## Slc22a6 (Solute carrier family 22 member 6) in Mus musculus

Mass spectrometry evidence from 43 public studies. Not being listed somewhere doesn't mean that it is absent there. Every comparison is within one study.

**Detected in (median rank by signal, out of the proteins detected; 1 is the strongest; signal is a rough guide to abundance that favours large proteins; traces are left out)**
• kidney tubules	#860 of 6100 (2 studies, 610 to 1100)
• kidney	#770 of 4600 (29 studies, middle half 570 to 1100)
• kidney cortex	#580 of 1700 (1 study)
• circle of Willis	#1200 of 4000 (1 study)
• cerebrospinal fluid	#1400 of 2800 (1 study)
• glomerulus	#1700 of 4200 (3 studies, 640 to 3900)
• kidney (Mus musculus with Mouse kidney parvovirus)	#1300 of 2100 (1 study)
• kidney glomerulus	#3600 of 8800 (1 study)
• glomeruli	#5400 of 9700 (1 study)
• brain	#5700 of 8800 (2 studies, 5000 to 6400)

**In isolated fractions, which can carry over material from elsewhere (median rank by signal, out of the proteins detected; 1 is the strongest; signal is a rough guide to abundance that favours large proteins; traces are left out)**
• kidney, integral membranes	#130 of 1700 (1 study)

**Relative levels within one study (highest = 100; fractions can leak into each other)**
• kidney 100, liver 6, brain 5
• kidney 100
• kidney 100, liver 10, brain 10
• kidney 100, brain 3

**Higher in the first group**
• 4 weeks vs 1 week of age — kidney of C57BL/6J mice — 4.6× (n=10)

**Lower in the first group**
• CMTR1 conditional knockout (Emx1-Cre) vs wild type — hippocampus of 10-week-old male mice — 1.4× (n=4)
• unilateral ureteral obstruction vs sham operation — kidney of adult mice — 43× (n=5)
• potassium-deficient diet vs normal diet — kidney of wild-type mice — 1.7× (n=3)
• sepsis-associated acute kidney injury vs sepsis without kidney injury, both 24 h after LPS — kidney of adult male C57BL/6 mice — 1.9× (n=6)
• ischemia-reperfusion injury vs sham, both on control diet — kidney of male mice — 2× (n=3)

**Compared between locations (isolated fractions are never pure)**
• brain capillary fraction vs whole brain lysate — Mus musculus — 9× higher (n=4)
• kidney vs brain — Mus musculus — 18× higher (n=2)
• kidney vs brain — Mus musculus — 9.7× higher (n=2)
• lung vs kidney — Mus musculus — quantified only in kidney (n=3)